== Wipi2 (WD repeat domain phosphoinositide-interacting protein 2), Mus musculus [Q80W47] ==

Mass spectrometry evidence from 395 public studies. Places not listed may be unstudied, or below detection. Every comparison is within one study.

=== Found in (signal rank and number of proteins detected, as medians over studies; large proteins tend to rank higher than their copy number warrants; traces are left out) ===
• blood myeloid cells; rank 560 of 6000 (1 study)
• midbrain; rank 680 of 5100 (1 study)
• cancer-associated fibroblasts; rank 850 of 5500 (1 study)
• lens fiber cells; rank 690 of 2300 (1 study)
• podocytes; rank 1300 of 7400 (1 study)
• mammary tumor cells; rank 840 of 2700 (1 study)
• oocytes; rank 960 of 2600 (6 studies, 360 to 2500)
• 4-cell embryo; rank 1100 of 3600 (2 studies, 1100 to 1200)
• reticulocytes; rank 860 of 2000 (1 study)
• 8-cell embryo; rank 1200 of 3900 (2 studies, 1100 to 1400)
• inhibitory forebrain neurons; rank 1200 of 3800 (1 study)
• MII oocytes; rank 1400 of 5200 (3 studies, 1300 to 2900)
• spermatocytes; rank 1700 of 7000 (1 study)
• lens; rank 1100 of 3100 (2 studies, 760 to 1500)
• thalamus; rank 2000 of 8800 (1 study)
• lung adenocarcinoma cells; rank 1700 of 5500 (1 study)
• round spermatids; rank 1800 of 6100 (2 studies, 1400 to 2200)
• 2-cell embryo; rank 1100 of 2200 (1 study)
• gonadal adipose tissue; rank 1900 of 6400 (1 study)
• adipose tissue; rank 2000 of 6500 (1 study)
• blastocyst; rank 1600 of 4400 (3 studies, 880 to 2100)
• dentate gyrus; rank 1700 of 4700 (1 study)
• morula; rank 1600 of 4300 (2 studies, 1400 to 1900)
• LLC cells; rank 1800 of 5500 (1 study)
• fibroblasts; rank 1700 of 4800 (1 study)
• tenocytes; rank 2000 of 6200 (1 study)
• glomeruli; rank 2500 of 9700 (1 study)
• retinal progenitor cells; rank 1800 of 4700 (1 study)
• full-grown oocytes; rank 1200 of 2200 (1 study)
• Hepa 1-6 cells; rank 2000 of 6100 (2 studies, 1600 to 2500)
• late 2-cell embryo; rank 1900 of 5200 (2 studies, 1500 to 2300)
• B16 cells; rank 2000 of 5600 (1 study)
• 1-cell embryo; rank 1300 of 2500 (1 study)
• kidney tubules; rank 2100 of 6100 (2 studies, 2100 to 2200)
• prefrontal cortex; rank 2100 of 5600 (4 studies, 1500 to 2600)
• cerebellum; rank 2200 of 6600 (5 studies, 1500 to 3300)
• peripheral nerve; rank 1500 of 2900 (1 study)
• nucleus accumbens; rank 2000 of 5400 (1 study)
• cerebral cortex; rank 2300 of 6500 (10 studies, middle half 2000 to 2600)
• dorsal root ganglion; rank 2600 of 8800 (2 studies)
• embryonic fibroblasts; rank 2300 of 6400 (19 studies, middle half 2000 to 2600)
• mIMCD-3 cells; rank 2000 of 5100 (2 studies, 1400 to 2700)
• testis; rank 2400 of 7200 (5 studies, 2300 to 2700)
• spinal cord stem cell cultures; rank 2000 of 4900 (1 study)
• hippocampus; rank 2000 of 4800 (32 studies, middle half 1700 to 2600)
• muscle stem cells; rank 2500 of 6900 (1 study)
• sciatic nerve; rank 2200 of 5500 (6 studies, 1600 to 3100)
• nucleus pulposus; rank 2000 of 4300 (1 study)
• MEF cells; rank 2200 of 5100 (1 study)
• iKras PDAC cells; rank 2200 of 5100 (1 study)
• hypothalamus; rank 2400 of 6300 (5 studies, 1200 to 3100)
• forebrain excitatory neurons; rank 2100 of 4700 (1 study)
• bone marrow; rank 2600 of 7600 (2 studies, 2300 to 3000)
• head; rank 2300 of 5800 (1 study)
• cortex; rank 2300 of 5400 (2 studies, 1900 to 2600)
• late 1-cell embryo; rank 2200 of 5200 (2 studies, 1600 to 2900)
• Pfa1 cells; rank 2000 of 4100 (1 study)
• kidney medullary cells; rank 2000 of 4200 (1 study)
• embryo; rank 2300 of 5400 (2 studies)
• corpus callosum; rank 2300 of 5100 (2 studies, 1800 to 2800)
• thoracic aorta; rank 2800 of 7900 (1 study)
• NIH-3T3 cells; rank 2300 of 5300 (6 studies, 1600 to 2800)
• CLU177 cells; rank 2100 of 4100 (1 study)
• brain; rank 2400 of 5500 (36 studies, middle half 2100 to 2700)
• NCU10K cells; rank 1900 of 3600 (1 study)
• pulmonary artery smooth muscle cells; rank 1500 of 2200 (1 study)
• retina; rank 2700 of 6700 (4 studies, 2400 to 5400)
• cultured hippocampal neurons; rank 2200 of 4400 (1 study)
• calvarial osteoblasts; rank 2300 of 4800 (1 study)
• subcutaneous adipose tissue; rank 2600 of 6200 (2 studies, 2100 to 3100)
• oocytes and preimplantation embryos; rank 1700 of 2600 (1 study)
• subcutaneous white adipose tissue; rank 2600 of 6100 (3 studies, 2100 to 4900)
• embryo head; rank 2900 of 7400 (1 study)
• hepatocytes; rank 3000 of 7600 (3 studies, 1200 to 3500)
• striatum; rank 2600 of 5700 (7 studies, 640 to 3100)
• ML-1 cells; rank 2900 of 7000 (1 study)
• lung tumor; rank 2500 of 5500 (1 study)
• lung; rank 2900 of 7000 (9 studies, middle half 2600 to 4000)
• large intestine; rank 3000 of 7300 (1 study)
• primary myoblasts; rank 2700 of 6000 (1 study)
• small cell lung cancer cells; rank 2600 of 5700 (1 study)
• visceral adipose tissue; rank 2800 of 6300 (2 studies, 2000 to 3600)
• lung neutrophils; rank 2200 of 3800 (1 study)
• kidney glomerulus; rank 3300 of 8800 (1 study)
• spermatogonia; rank 3000 of 7300 (1 study)
• somites; rank 3100 of 7500 (1 study)
• pancreatic cancer cells; rank 3000 of 7100 (1 study)
• BV-2 cells; rank 2800 of 6200 (3 studies, 2500 to 3200)
• spinal cord neural stem cells; rank 2600 of 5400 (1 study)
• bEnd.3 cells; rank 2600 of 5300 (2 studies, 2600 to 2700)
• ventral tegmental area; rank 2100 of 3200 (1 study)
• stomach; rank 3200 of 7700 (3 studies, 2900 to 5000)
• olfactory bulb; rank 2600 of 5200 (2 studies, 1800 to 3500)
• hippocampal neurons; rank 3100 of 7300 (2 studies, 1900 to 4300)
• C2C12 cells; rank 2800 of 6100 (2 studies, 1600 to 4100)
• posterior presomitic mesoderm; rank 3100 of 7400 (1 study)
• embryonic stem cells; rank 2700 of 5300 (18 studies, middle half 2100 to 3200)
• anterior presomitic mesoderm; rank 3200 of 7500 (1 study)
• spinal cord; rank 2200 of 3500 (3 studies, 1600 to 3100)
• skeletal muscle; rank 2900 of 6100 (2 studies, 1800 to 3900)
• 3T3-L1 adipocytes; rank 2000 of 3000 (1 study)
• lymph node T cells; rank 3100 of 7000 (1 study)
• cultured microglia; rank 3100 of 7000 (1 study)
• cortical neurons (Mus musculus with West Nile virus); rank 2600 of 4800 (1 study)
• B16-F10 cells; rank 3300 of 7400 (1 study)
• GT1-7 cells; rank 2300 of 3700 (1 study)
• brown adipose tissue; rank 2800 of 5300 (6 studies, 1900 to 3900)
• frontal cortex; rank 2800 of 5400 (2 studies, 2300 to 3400)
• epididymal white adipose tissue; rank 2700 of 4800 (3 studies, 2600 to 4200)
• osteoclasts; rank 2300 of 3400 (1 study)
• MH22a cells; rank 3100 of 6300 (1 study)
• liver; rank 3000 of 6000 (39 studies, middle half 2600 to 3600)
• lung fibroblasts; rank 3300 of 7100 (1 study)
• cortical neurons; rank 2800 of 4900 (7 studies, 1500 to 4900)
• submandibular gland; rank 2500 of 3900 (1 study)
• pancreas; rank 3400 of 7400 (2 studies, 3100 to 3800)
• pericytes; rank 2800 of 5000 (1 study)
• Paneth cells; rank 2700 of 4600 (1 study)
• primary neurons; rank 3900 of 9200 (1 study)
• gastrocnemius muscle; rank 2800 of 4700 (2 studies, 2700 to 2800)
• paw skin; rank 3400 of 6900 (2 studies, 3200 to 3500)
• IMG microglial cells; rank 3600 of 7700 (2 studies, 2300 to 4900)
• liver sinusoidal endothelial cells; rank 3300 of 6500 (1 study)
• astrocytes; rank 3400 of 6800 (2 studies, 2700 to 4100)
• spleen; rank 3700 of 8100 (7 studies, 2200 to 4900)
• pancreatic cancer organoids; rank 3000 of 5100 (1 study)
• colon epithelial cells; rank 3300 of 6200 (2 studies, 1600 to 4900)
• Paneth cells (Mus musculus with Salmonella enterica); rank 2800 of 4600 (1 study)
• preCFU-E bone marrow progenitors; rank 2800 of 4400 (1 study)
• calvaria; rank 2900 of 4600 (1 study)
• soleus muscle; rank 3000 of 5000 (3 studies, 2800 to 3200)
• thymus; rank 3800 of 7900 (2 studies, 3000 to 4500)
• immortalized bone marrow-derived macrophages; rank 3100 of 5400 (2 studies, 2900 to 3300)
• cortical astrocytes; rank 3400 of 6500 (1 study)
• NSC-34 cells; rank 3400 of 6300 (1 study)
• neural retina; rank 3400 of 6200 (2 studies, 2700 to 4100)
• CD4+ T cells; rank 3700 of 7100 (5 studies, 1900 to 4500)
• sublingual gland; rank 2700 of 3900 (1 study)
• neural stem cells; rank 3400 of 6000 (2 studies, 1700 to 5000)
• blood progenitor cells; rank 4000 of 8300 (1 study)
• heart; rank 3000 of 4700 (7 studies, 2000 to 4300)
• kidney; rank 3400 of 5900 (17 studies, middle half 2700 to 4200)
• LM3 cells; rank 3300 of 5800 (1 study)
• N9 microglia; rank 3500 of 6300 (1 study)
• activated B cells; rank 3900 of 7800 (2 studies, 3500 to 4300)
• ovary; rank 3700 of 6900 (2 studies, 3400 to 4000)
• MIN6 cells; rank 4000 of 8300 (1 study)
• small intestine; rank 3700 of 6900 (1 study)
• T cells; rank 3900 of 7400 (1 study)
• spleen B cells; rank 3400 of 5900 (2 studies, 3300 to 3600)
• right atrium; rank 3300 of 5500 (2 studies, 3100 to 3600)
• BMA3.1A7 cells; rank 3400 of 5500 (1 study)
• glomerulus; rank 3900 of 7200 (2 studies, 2200 to 5700)
• quadriceps muscle; rank 3200 of 4700 (2 studies, 2700 to 3600)
• gastruloids; rank 3300 of 5000 (1 study)
• forebrain; rank 4100 of 7600 (1 study)
• bone marrow-derived macrophages; rank 3700 of 6400 (4 studies, 3600 to 5300)
• RAW264.7 cells; rank 3500 of 5300 (3 studies, 3300 to 3900)
• forearm bone; rank 3800 of 6400 (1 study)
• brain endothelial cells; rank 4000 of 7200 (1 study)
• colon; rank 4300 of 8200 (4 studies, 2800 to 5100)
• embryonic cerebral cortex; rank 3800 of 6200 (2 studies, 3700 to 3900)
• CD8+ T cells; rank 3900 of 6800 (10 studies, middle half 3100 to 4500)
• preosteoclasts; rank 3600 of 5600 (1 study)
• pancreatic islets; rank 4500 of 8400 (3 studies, 3300 to 4700)
• neocortex; rank 3500 of 5100 (1 study)
• skin fibroblasts; rank 3600 of 5400 (1 study)
• hepatoma cells; rank 4600 of 8600 (1 study)
• pelvis; rank 3900 of 6100 (1 study)
• spinal cord macrophages; rank 4600 of 8400 (1 study)
• microglia; rank 4200 of 7000 (5 studies, 1500 to 6800)
• mast cells; rank 4100 of 6600 (1 study)
• MutuDC cells; rank 4100 of 6400 (1 study)
• femur; rank 4000 of 6200 (1 study)
• left atrium; rank 3800 of 5500 (1 study)
• CGR8 cells; rank 4000 of 6000 (1 study)
• gonadal white adipocytes; rank 4500 of 7600 (1 study)
• cytotoxic T cells; rank 4200 of 6800 (2 studies, 4200 to 4300)
• pluripotent stem cells; rank 4400 of 7000 (1 study)
• cardiac outflow tract; rank 4200 of 6200 (1 study)
• B cells; rank 4400 of 6800 (2 studies, 4100 to 4600)
• γδT17 cells; rank 4200 of 6100 (1 study)
• E0771 cells; rank 4200 of 6000 (1 study)
• intestine; rank 4900 of 7800 (2 studies, 4600 to 5200)

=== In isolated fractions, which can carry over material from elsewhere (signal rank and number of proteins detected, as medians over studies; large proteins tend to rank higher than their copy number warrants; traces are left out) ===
• hippocampus, cytosol; rank 1500 of 7800 (1 study)
• bone marrow, cytoplasm; rank 1800 of 8000 (1 study)
• cerebral cortex, cytosol; rank 2000 of 8200 (1 study)
• cerebral cortex, synaptoneurosomes; rank 2400 of 8600 (1 study)

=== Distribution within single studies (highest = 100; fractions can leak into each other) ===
• brain 100, kidney 46, gonadal adipose tissue 46, liver 46, down to stomach 23
• dorsal spinal cord 100, sciatic nerve 84, dorsal root ganglion 73, paw skin 44
• fractions of 4T1 cells: large extracellular vesicles 100, blebbisomes 92, small extracellular vesicles 62, 2800 g pellet 32, down to motile vesicles 18

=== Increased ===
• rapamycin vs no rapamycin, both with anti-IgM + anti-CD40 + IL-4 [primary B cells from mouse lymph nodes, activated in culture]: 1.6-fold (n=3)
• TLR9 ligand added vs none, in wild-type B cells stimulated with anti-IgM and anti-CD40 [splenic CD23+ B cells from mice, purified and stimulated in vitro]: 1.5-fold (n=4)
• TLR9 ligand added vs none, in Rock1 knockout B cells stimulated with anti-IgM and anti-CD40 [splenic CD23+ B cells from mice, purified and stimulated in vitro]: 1.6-fold (n=4)
• mTOR inhibitor (5 days) vs normal E4.5 [single pre-implantation mouse embryos]: 1.8-fold (n=4)
• 4 weeks vs 1 week of age [brain of C57BL/6J mice]: 1.8-fold (n=9)
• 24 h of epiblast-like cell induction vs untreated [mouse embryonic stem cells (E14TG2a) differentiated towards epiblast-like cells]: 1.8-fold (n=4)
• 48 h of epiblast-like cell induction vs untreated [mouse embryonic stem cells (E14TG2a) differentiated towards epiblast-like cells]: 2.9-fold (n=4)
• 72 h of epiblast-like cell induction vs untreated [mouse embryonic stem cells (E14TG2a) differentiated towards epiblast-like cells]: 2.3-fold (n=4)
• serum/LIF steady state vs 2iL ground state [mouse E14Tg2a embryonic stem cells]: 2.3-fold (n=3)
• epiblast-like stem cells (72 h) vs 2iL ground state [mouse E14Tg2a embryonic stem cells]: 2.1-fold (n=3)
• 2iL to serum/LIF for 1 day vs 2iL [mouse E14Tg2a embryonic stem cells]: 1.8-fold (n=3)
• 2iL to serum/LIF for 3 days vs 2iL [mouse E14Tg2a embryonic stem cells]: 2.4-fold (n=3)
• 2iL to serum/LIF for 7 days vs 2iL [mouse E14Tg2a embryonic stem cells]: 1.6-fold (n=3)
• 48 h vs 0 h [mouse embryonic stem cell-derived gastruloids]: 1.6-fold (n=3)
• postnatal day 1 vs embryonic day 15.5, wild type [whole lenses of postnatal day 1 C57BL/6J mice vs whole lenses of embryonic day 15.5 C57BL/6J mice]: 1.5-fold (n=3)
• with gut microbiota vs germ-free, both fed borage oil diet [liver of mice]: 1.5-fold (n=5)
• valinomycin vs vehicle [mouse NIH-3T3 fibroblasts]: 4.9-fold (n=3)
• postnatal day 5 vs day 2 [oocytes isolated from mouse ovaries]: 1.5-fold (n=6)
• postnatal day 15 vs day 10 [oocytes isolated from mouse ovaries]: 1.5-fold (n=6)

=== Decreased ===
• activated vs naive [primary B cells from mouse lymph nodes]: 2.1-fold (n=3)
• LPS and IL-4 (24 h) vs naive [CD19+ B cells sorted from lymph nodes of adult C57BL/6 mice]: 2.2-fold (n=3)
• anti-CD40 + IL-4 (40 h) vs naive [B cells purified from lymph nodes of adult C57BL/6 mice]: 1.5-fold (n=3)
• anti-IgM (40 h) vs naive [B cells purified from lymph nodes of adult C57BL/6 mice]: 1.6-fold (n=3)
• anti-IgM + anti-CD40 (40 h) vs naive [B cells purified from lymph nodes of adult C57BL/6 mice]: 1.9-fold (n=3)
• anti-IgM + anti-CD40 + IL-4 (40 h) vs naive [B cells purified from lymph nodes of adult C57BL/6 mice]: 1.8-fold (n=3)
• anti-IgM + IL-4 (40 h) vs naive [B cells purified from lymph nodes of adult C57BL/6 mice]: 1.7-fold (n=3)
• blastocyst vs full-grown oocyte [blastocysts from C57BL/6J female x PWK/PhJ male mice, cultured in vitro from 8-cell embryos vs full-grown oocytes of C57BL/6J female mice]: 2.8-fold (n=2)
• DSS colitis day 80 vs healthy [decellularized extracellular matrix of colon from mice]: 1.8-fold (n=5)
• wild-type C. rodentium-attached cells (6 dpi) vs uninfected [EpCAM+ colonic epithelial cells sorted from distal colon of C57BL/6 mice]: 2-fold (n=3)
• CRM12 C. rodentium-attached cells (6 dpi) vs uninfected [EpCAM+ colonic epithelial cells sorted from distal colon of C57BL/6 mice]: 2-fold (n=3)
• lysolecithin lesion at 7 dpi vs no injection [corpus callosum of mice]: 1.6-fold (n=4)
• day 3 vs day 0 of reprogramming, wild-type [mouse embryonic fibroblasts and early iPSC colonies during reprogramming with Yamanaka factors]: 1.6-fold (n=3)
• K6W-Ub transgenic vs wild type, at postnatal day 1 [whole lenses of postnatal day 1 C57BL/6J mice]: 1.4-fold (n=3)
• tirapazamine-resistant subline (kept in 5 µM tirapazamine) vs parental line [mouse MH22a hepatoma cells]: 1.4-fold (n=3)

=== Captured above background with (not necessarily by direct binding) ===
• BirA*-ILK proximity labelling vs BirA* control [streptavidin pull-downs of biotinylated proteins from mouse im-PSC-C2 pancreatic fibroblasts]: 2.1-fold (n=3)
• p60-AmotL2 BioID vs empty vector BioID, both with biotin [biotin-treated BioID pull-downs from mouse MS1 endothelial cells]: quantified only in p60-AmotL2 (n=3)
• POLE3-TurboID pull-down vs control [streptavidin pull-downs of biotinylated proteins from S-phase synchronized mouse NIH3T3 cells]: quantified only in POLE3 (n=2)
• Advillin-Cre TurboID vs Cre-negative control, both given biotin water [streptavidin pull-downs from plantar paw skin of adult mice fed biotin water]: 3.5-fold (n=9)
• Anxa1-Cre APEX2 pull-down vs Cre-negative control, Lrrk2 G2019S vehicle [streptavidin pull-downs of APEX2-biotinylated proteins from the striatum of adult mice with Anxa1-Cre-targeted dopamine axons]: 7.4-fold (n=3)
• APEX2 labeling vs APEX2-negative control [streptavidin pull-downs from ventral midbrain of adult mice with APEX2 expressed in dopaminergic neurons]: quantified only in VM APEX2 (n=4)

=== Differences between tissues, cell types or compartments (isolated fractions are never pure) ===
• MoVes vs small EVs [extracellular vesicles from mouse 4T1 breast cancer cells]: 3-fold lower (n=3)
• MoVes vs large EVs [extracellular vesicles from mouse 4T1 breast cancer cells]: 6.4-fold lower (n=3)
• brain capillary fraction vs whole brain lysate [Mus musculus]: quantified only in whole brain (n=4)
• isolated brain endothelial cells vs full brain tissue [Mus musculus]: 4.5-fold lower (n=4)
• kidney vs brain [Mus musculus]: 1.3-fold lower (n=2)
• kidney vs liver, ZT4 [Mus musculus nuclear extract]: 1.8-fold higher (n=3)
• Lgr5-high cells vs Lgr5-low cells [Mus musculus]: 1.6-fold lower (n=12)

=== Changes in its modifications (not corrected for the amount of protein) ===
• S370 phosphorylation (Q80W47): HBSS starvation (1 h) vs fed DMEM, in ULK1-re-expressing cells [ULK1/ULK2 double knockout mouse embryonic fibroblasts]: 1.8-fold higher (n=5)
• S395 phosphorylation (Q80W47): JAK2 V617F vs wild-type JAK2, both untreated [mouse Ba/F3 pro-B cells expressing JAK2]: 1.6-fold lower (n=4)
• S395 phosphorylation (Q80W47): ruxolitinib and EPO vs EPO alone, wild-type JAK2 [mouse Ba/F3 pro-B cells expressing JAK2]: 2.6-fold lower (n=4)
• S395 phosphorylation (Q80W47): Ybx1 shRNA knockdown vs non-targeting shRNA [mouse Ba/F3 pro-B cells expressing JAK2 V617F]: 1.6-fold lower (n=4)